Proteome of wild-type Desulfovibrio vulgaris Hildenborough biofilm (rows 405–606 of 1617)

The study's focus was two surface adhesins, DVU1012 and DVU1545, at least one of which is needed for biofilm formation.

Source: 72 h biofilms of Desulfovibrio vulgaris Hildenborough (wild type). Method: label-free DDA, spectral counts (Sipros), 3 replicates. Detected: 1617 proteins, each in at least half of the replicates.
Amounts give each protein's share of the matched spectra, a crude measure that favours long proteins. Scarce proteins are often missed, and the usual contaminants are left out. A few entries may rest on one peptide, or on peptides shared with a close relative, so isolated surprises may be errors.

* VIMSS206840 bfr bacterioferritin (TIGR)  730 ppm
* VIMSS206242 DVU0815 AsmA family protein (TIGR)  730 ppm
* VIMSS209246 fliG flagellar motor switch protein FliG (TIGR)  720 ppm
* VIMSS208457 DVU2947 anaerobic ribonucleoside-triphosphate reductase, putative (TIGR)  720 ppm
* VIMSS206455 DVU1021 conserved hypothetical protein (TIGR)  720 ppm
* VIMSS207400 DVU1930 TPR domain protein (TIGR)  720 ppm
* VIMSS206772 rplQ ribosomal protein L17 (TIGR)  720 ppm
* VIMSS206526 DVU1091 conserved hypothetical protein (TIGR)  720 ppm
* VIMSS206912 hslU heat shock protein HslVU, ATPase subunit HslU (TIGR)  720 ppm
* Rev2_VIMSS207577 DVU2101 conserved hypothetical protein (TIGR)  720 ppm
* VIMSS207757 DVU2272 formate acetyltransferase, putative (TIGR)  720 ppm
* VIMSS208077 DVU2579 TPR domain protein (TIGR)  720 ppm
* VIMSS207615 DVU2138 conserved hypothetical protein (TIGR)  720 ppm
* VIMSS207020 porB pyruvate ferredoxin oxidoreductase, beta subunit (TIGR)  720 ppm
* VIMSS207782 DVU2295 methyl-accepting chemotaxis protein (TIGR)  710 ppm
* VIMSS207575 DVU2100 universal stress protein family (TIGR)  710 ppm
* VIMSS209332 hup-1 DNA-binding protein HU (TIGR)  710 ppm
* VIMSS208497 DVU2984 conserved hypothetical protein (TIGR)  700 ppm
* VIMSS209650 DVUA0070 conserved domain protein (TIGR)  700 ppm
* VIMSS207446 Protein-coding gene methyl-accepting chemotaxis protein (TIGR)  700 ppm
* VIMSS208688 hemL glutamate-1-semialdehyde-2,1-aminomutase (TIGR)  700 ppm
* VIMSS207288 gltB-1 glutamate synthase, iron-sulfur cluster-binding subunit, putative (TIGR)  700 ppm
* VIMSS208895 hisS histidyl-tRNA synthetase (TIGR)  700 ppm
* VIMSS206752 rplP ribosomal protein L16 (TIGR)  700 ppm
* VIMSS206117 DVU0693 qrcC quinone reductase complex, C subunit (Morgan Price)  700 ppm
* VIMSS206688 fabD malonyl CoA-acyl carrier protein transacylase (TIGR)  700 ppm
* VIMSS207107 mutS DNA mismatch repair protein MutS (TIGR)  690 ppm
* VIMSS206901 trxB thioredoxin reductase, putative (TIGR)  690 ppm
* VIMSS206696 DVU1257 RNA-binding protein (TIGR)  690 ppm
* VIMSS206723 glmM phosphoglucosamine mutase (TIGR)  690 ppm
* VIMSS207967 DVU2472 conserved hypothetical protein (TIGR)  690 ppm
* VIMSS207459 uvrA excinuclease ABC, A subunit (TIGR)  690 ppm
* VIMSS208078 DVU2580 response regulator (TIGR)  690 ppm
* VIMSS206282 Protein-coding gene radical SAM domain protein (TIGR)  680 ppm
* VIMSS206659 DVU1220 nitroreductase family protein (TIGR)  680 ppm
* VIMSS209399 aroA 3-phosphoshikimate 1-carboxyvinyltransferase (TIGR)  680 ppm
* VIMSS208768 greA transcription elongation factor GreA (TIGR)  680 ppm
* VIMSS206121 rfbA mannose-1-phosphate guanylyltransferase/mannose-6-phosphate isomerase (TIGR)  680 ppm
* VIMSS207894 hdrB heterodisulfide reductase, B subunit (TIGR)  680 ppm
* VIMSS209433 polA DNA polymerase I (TIGR)  680 ppm
* VIMSS206699 DVU1260 outer membrane protein P1, putative (TIGR)  680 ppm
* VIMSS207804 DVU2317 methyl-accepting chemotaxis protein, putative (TIGR)  680 ppm
* VIMSS206897 fadD long-chain-fatty-acid--CoA ligase (TIGR)  680 ppm
* VIMSS206291 DVU0863 flagellar hook-associated protein 2, putative (TIGR)  680 ppm
* VIMSS207829 DVU2342 amino acid ABC transporter, periplasmic amino acid-binding protein (TIGR)  670 ppm
* VIMSS206451 rtxB ABC transporter, ATP-binding protein/permease protein (TIGR)  670 ppm
* VIMSS207056 uvrB excinuclease ABC, B subunit (TIGR)  670 ppm
* VIMSS208443 DVU2933 response regulator/sensory box/HDIG domain protein (TIGR)  670 ppm
* VIMSS209088 pcrA ATP-dependent DNA helicase, UvrD/REP family (TIGR)  670 ppm
* VIMSS206222 purC phosphoribosylaminoimidazole-succinocarboxamide synthase (TIGR)  670 ppm
* VIMSS209328 DVU0392 aromatic aminotransferase (TIGR)  670 ppm
* VIMSS206677 DVU1238 amino acid ABC transporter, periplasmic amino acid-binding protein (TIGR)  660 ppm
* VIMSS207249 DVU1784 oxidoreductase, short-chain dehydrogenase/reductase family (TIGR)  660 ppm
* VIMSS206911 argB acetylglutamate kinase (TIGR)  660 ppm
* VIMSS207577 DVU2101 conserved hypothetical protein (TIGR)  660 ppm
* VIMSS208874 DVU3347 pyruvate ferredoxin/flavodoxin oxidoreductase family protein (TIGR)  660 ppm
* VIMSS408359 ftsZ cell division protein FtsZ (TIGR)  660 ppm
* VIMSS209326 glcD glycolate oxidase, subunit GlcD, putative (TIGR)  660 ppm
* VIMSS206388 rpsF ribosomal protein S6 (TIGR)  650 ppm
* VIMSS209441 rpsO ribosomal protein S15 (TIGR)  650 ppm
* VIMSS206786 ispG 1-hydroxy-2-methyl-2-(E)-butenyl 4-diphosphate synthase (TIGR)  650 ppm
* VIMSS206386 DVU0954 organic solvent tolerance protein, putative (TIGR)  650 ppm
* VIMSS209044 hisG ATP phosphoribosyltransferase (TIGR)  650 ppm
* VIMSS206358 rplU ribosomal protein L21 (TIGR)  650 ppm
* VIMSS208984 cheV-1 chemotaxis protein CheV (TIGR)  650 ppm
* VIMSS209241 DVU0307 flagella basal body rod domain protein (TIGR)  640 ppm
* VIMSS209013 trpB-1 tryptophan synthase, beta subunit (TIGR)  640 ppm
* VIMSS207163 DVU1703 type I restriction-modification enzyme, R subunit (TIGR)  640 ppm
* VIMSS207410 glpA anaerobic glycerol-3-phosphate dehydrogenase, A subunit, putative (TIGR)  640 ppm
* VIMSS207553 Protein-coding gene sensory box histidine kinase (TIGR)  640 ppm
* VIMSS209366 DVU0430 Ech hydrogenase, subunit EchE, putative (TIGR)  640 ppm
* VIMSS209223 DVU0289 moaC molybdenum cofactor biosynthesis protein C  640 ppm
* VIMSS209257 folD methylenetetrahydrofolate dehydrogenase/methenyltetrahydrofolate cyclohydrolase (TIGR)  640 ppm
* VIMSS208987 DVU0059 AcrB/AcrD/AcrF family protein (TIGR)  630 ppm
* VIMSS208277 DVU2771 conserved hypothetical protein (TIGR)  630 ppm
* VIMSS208172 glpA anaerobic glycerol-3-phosphate dehydrogenase, subunit A, truncation (TIGR)  630 ppm
* VIMSS208505 DVU2992 glycosyl transferase, group 2 family protein (TIGR)  630 ppm
* VIMSS206753 rpmC ribosomal protein L29 (TIGR)  630 ppm
* VIMSS209084 ppsA phosphoenolpyruvate synthase-related protein (TIGR)  630 ppm
* VIMSS209353 speA arginine decarboxylase (TIGR)  620 ppm
* VIMSS206109 rfbB phosphomannomutase (TIGR)  620 ppm
* VIMSS206147 DVU0722 response regulator (TIGR)  620 ppm
* VIMSS11399221 DORF40861 Protein-coding gene  620 ppm
* VIMSS207835 argD acetylornithine aminotransferase (TIGR)  620 ppm
* VIMSS207380 DVU1911 CBS domain protein (TIGR)  620 ppm
* VIMSS207919 DVU2427 hypothetical protein (TIGR)  620 ppm
* VIMSS207342 dnaJ dnaJ protein, putative (TIGR)  620 ppm
* VIMSS207406 phnC phosphonate ABC transporter, ATP-binding protein (TIGR)  620 ppm
* VIMSS206207 atpF1 ATP synthase F0, B subunit, putative (TIGR)  620 ppm
* VIMSS206221 fabI enoyl-(acyl-carrier-protein) reductase (TIGR)  610 ppm
* VIMSS209646 DVUA0074 sulfotransferase family protein (TIGR)  610 ppm
* VIMSS208447 DVU2937 TPR domain protein/response regulator receiver domain protein (TIGR)  610 ppm
* VIMSS206872 pgm phosphoglucomutase, alpha-D-glucose phosphate-specific (TIGR)  610 ppm
* VIMSS208445 gpm phosphoglycerate mutase (TIGR)  610 ppm
* VIMSS206456 DVU1022 SUF system FeS assembly ATPase SufC, putative (TIGR)  610 ppm
* VIMSS208568 DVU3053 conserved hypothetical protein (TIGR)  610 ppm
* VIMSS207382 DVU1913 aspartate kinase, monofunctional class (TIGR)  610 ppm
* VIMSS206099 fliY amino acid ABC transporter, periplasmic amino acid-binding protein (TIGR)  600 ppm
* VIMSS208719 dnaZX DNA polymerase III, gamma and tau subunits, putative (TIGR)  600 ppm
* VIMSS209425 paaK-1 phenylacetate-coenzyme A ligase (TIGR)  600 ppm
* VIMSS208883 DVU3356 NAD-dependent epimerase/dehydratase family protein (TIGR)  600 ppm
* VIMSS209287 DVU0353 alcohol dehydrogenase, iron-containing (TIGR)  600 ppm
* VIMSS208729 DVU3207 RNB-like family protein (TIGR)  600 ppm
* VIMSS207889 DVU2398 conserved hypothetical protein (TIGR)  600 ppm
* VIMSS207550 cheR-2 chemotaxis protein methyltransferase (TIGR)  600 ppm
* VIMSS208536 DVU3022 sensory box histidine kinase/response regulator (TIGR)  600 ppm
* VIMSS206792 dxs deoxyxylulose-5-phosphate synthase (TIGR)  590 ppm
* VIMSS208000 murC UDP-N-acetylmuramate--alanine ligase (TIGR)  590 ppm
* VIMSS208980 era GTP-binding protein Era (TIGR)  590 ppm
* VIMSS207487 fprA-1 metallo-beta-lactamase family protein (TIGR)  590 ppm
* VIMSS209000 mpg glucose-1-phosphate cytidylyl-transferase (TIGR)  590 ppm
* VIMSS207422 DVU1952 hypothetical protein (TIGR)  590 ppm
* VIMSS206479 DVU1045 hypothetical protein (TIGR)  590 ppm
* VIMSS206662 Protein-coding gene conserved hypothetical protein (TIGR)  590 ppm
* VIMSS206200 DVU0773 hypothetical protein (TIGR)  590 ppm
* VIMSS207800 pgl 6-phosphogluconolactonase (TIGR)  580 ppm
* VIMSS206151 DVU0725 conserved hypothetical protein (TIGR)  580 ppm
* VIMSS208909 ntrC transcriptional regulatory protein zraR (TIGR)  580 ppm
* VIMSS207273 nadA quinolinate synthetase complex, subunit A (TIGR)  580 ppm
* VIMSS408298 DVU0645 methyl-accepting chemotaxis protein (TIGR)  580 ppm
* VIMSS209403 trpD anthranilate phosphoribosyltransferase (TIGR)  580 ppm
* VIMSS206263 trmD tRNA (guanine-N1)-methyltransferase (TIGR)  580 ppm
* VIMSS207736 DVU2251 DNA-binding protein (TIGR)  580 ppm
* VIMSS206149 purT phosphoribosylglycinamide formyltransferase 2 (TIGR)  580 ppm
* VIMSS207390 hynB-1 periplasmic  580 ppm
* VIMSS206545 DVU1109 ATPase domain protein (TIGR)  580 ppm
* VIMSS207292 DVU1827 acetylornithine deacetylase/succinyl-diaminopimelate desuccinylase family protein (TIGR)  580 ppm
* VIMSS208635 DVU3117 hypothetical protein (TIGR)  580 ppm
* VIMSS206557 DVU1121 hypothetical protein (TIGR)  580 ppm
* VIMSS209075 DVU0143 conserved hypothetical protein (TIGR)  570 ppm
* VIMSS207035 rpoH sigma 70 family protein (TIGR)  570 ppm
* VIMSS207282 cyf cytochrome c-553 (TIGR)  570 ppm
* VIMSS209230 DVU0296 peptidase, M24 family (TIGR)  570 ppm
* VIMSS207383 DVU1914 2-isopropylmalate synthase/homocitrate synthase family protein (TIGR)  570 ppm
* VIMSS207450 DVU1979 ABC transporter, ATP-binding protein (TIGR)  560 ppm
* VIMSS208728 purH phosphoribosylaminoimidazolecarboxamide formyltransferase, putative (TIGR)  560 ppm
* VIMSS208766 dnaJ dnaJ protein (TIGR)  560 ppm
* VIMSS209260 hypE hydrogenase expression/formation protein HypE (TIGR)  560 ppm
* VIMSS208567 DVU3052 ABC transporter, ATP-binding protein (TIGR)  560 ppm
* VIMSS209579 DVU0633 penicillin-binding protein (TIGR)  560 ppm
* VIMSS208186 DVU2686 peptidase, S24 family (TIGR)  560 ppm
* VIMSS206378 DVU0946 sigma-54 dependent transcriptional regulator/response regulator (TIGR)  560 ppm
* VIMSS207830 glnQ amino acid ABC transporter, ATP-binding protein (TIGR)  560 ppm
* VIMSS209272 serA D-isomer specific 2-hydroxyacid dehydrogenase family protein (TIGR)  560 ppm
* VIMSS207544 DVU2070 TPR domain protein (TIGR)  550 ppm
* VIMSS207062 DVU1611 molybdopterin oxidoreductase domain protein (TIGR)  550 ppm
* VIMSS206318 hom homoserine dehydrogenase (TIGR)  550 ppm
* VIMSS208298 DVU2792 NADH:quinone oxidoreductase subunit RnfC (Shelley Haveman)  550 ppm
* VIMSS209020 DVU0091 conserved hypothetical protein (TIGR)  550 ppm
* VIMSS206299 pyrH uridylate kinase (TIGR)  550 ppm
* VIMSS208489 DVU2976 conserved hypothetical protein (TIGR)  550 ppm
* VIMSS206812 DVU1370 hypothetical protein (TIGR)  540 ppm
* VIMSS208887 parB ParB family protein (TIGR)  540 ppm
* VIMSS208596 DVU3080 transcriptional regulator, putative (TIGR)  540 ppm
* VIMSS209458 DVU0520 flagellar hook-associated protein FlgL, putative (TIGR)  540 ppm
* VIMSS207971 gltA glutamate synthase, small subunit (TIGR)  540 ppm
* VIMSS209358 DVU0422 sensory box/GGDEF domain/EAL domain protein (TIGR)  540 ppm
* VIMSS208732 thrC threonine synthase (TIGR)  540 ppm
* VIMSS208434 rplK ribosomal protein L11 (TIGR)  540 ppm
* VIMSS206383 moeA-2 molybdopterin biosynthesis MoeA protein, putative (TIGR)  540 ppm
* VIMSS207303 DVU1837 competence protein, putative (TIGR)  530 ppm
* VIMSS206321 DVU0893 universal stress protein family (TIGR)  530 ppm
* VIMSS208813 Protein-coding gene glycosyl transferase, group 2 family protein (TIGR)  530 ppm
* VIMSS209647 DVUA0073 asparagine synthase (glutamine-hydrolyzing), putative (TIGR)  530 ppm
* VIMSS209595 cas3 CRISPR-associated helicase Cas3 domain protein (TIGR)  530 ppm
* VIMSS207842 DVU2354 glycosyl transferase, group 2 family protein (TIGR)  520 ppm
* VIMSS206452 rtxD type I secretion membrane fusion protein, HlyD family (TIGR)  520 ppm
* VIMSS207797 DVU2310 metallo-beta-lactamase family protein (TIGR)  520 ppm
* VIMSS408338 DVU1748 conserved hypothetical protein (TIGR)  520 ppm
* VIMSS206744 rpsJ ribosomal protein S10 (TIGR)  520 ppm
* VIMSS207535 DVU2062 ATP-dependent DNA helicase, UvrD/REP family (TIGR)  520 ppm
* VIMSS209423 purE phosphoribosylaminoimidazole carboxylase, catalytic subunit (TIGR)  520 ppm
* VIMSS206330 DVU0902 TPR domain protein (TIGR)  520 ppm
* VIMSS206250 argJ arginine biosynthesis bifunctional protein ArgJ (TIGR)  520 ppm
* VIMSS206849 purM phosphoribosylformylglycinamidine cyclo-ligase (TIGR)  520 ppm
* VIMSS206885 flaB1 flagellin (TIGR)  520 ppm
* VIMSS206129 lepB signal peptidase I (TIGR)  520 ppm
* VIMSS207147 DVU1688 1-acyl-sn-glycerol-3-phosphate acyltransferase, putative (TIGR)  510 ppm
* VIMSS206171 DVU0745 ABC transporter, periplasmic substrate-binding protein (TIGR)  510 ppm
* VIMSS208262 DVU2756 radical SAM domain protein (TIGR)  510 ppm
* VIMSS206855 DVU1412 D-isomer specific 2-hydroxyacid dehydrogenase family protein (TIGR)  510 ppm
* VIMSS207291 DVU1826 hypothetical protein (TIGR)  510 ppm
* VIMSS207260 hup-3 DNA-binding protein HU (TIGR)  510 ppm
* VIMSS208962 DVU0034 DSBA-like thioredoxin domain protein (TIGR)  510 ppm
* VIMSS208412 pyrC dihydroorotase (TIGR)  510 ppm
* VIMSS208517 Protein-coding gene radical SAM domain protein (TIGR)  510 ppm
* VIMSS208424 prfA peptide chain release factor 1 (TIGR)  500 ppm
* VIMSS207143 gcvT glycine cleavage system T protein (TIGR)  500 ppm
* VIMSS208516 DVU3003 radical SAM domain protein (TIGR)  500 ppm
* VIMSS207031 rpiB ribose 5-phosphate isomerase, putative (TIGR)  500 ppm
* VIMSS209294 ilvB-1 acetolactate synthase, large subunit, biosynthetic type (TIGR)  500 ppm
* VIMSS208063 lysA-2 diaminopimelate decarboxylase (TIGR)  500 ppm
* VIMSS206420 cbhK carbohydrate kinase, PfkB family (TIGR)  500 ppm
* VIMSS207357 hemC porphobilinogen deaminase (TIGR)  500 ppm
* VIMSS207307 fbp fructose-1,6-bisphosphatase (TIGR)  500 ppm
* VIMSS408312 DsrM Inner membrane protein binds 2 heme b (Shelley Haveman)  500 ppm
* VIMSS207073 purQ phosphoribosylformylglycinamidine synthase I (TIGR)  500 ppm
* VIMSS208009 mraW S-adenosyl-methyltransferase MraW (TIGR)  500 ppm
* VIMSS208032 rplT ribosomal protein L20 (TIGR)  490 ppm
* VIMSS207045 cheA-1 chemotaxis protein CheA (TIGR)  490 ppm
* VIMSS209193 divK DNA-binding response regulator (TIGR)  490 ppm
* VIMSS208479 DVU2966 response regulator (TIGR)  490 ppm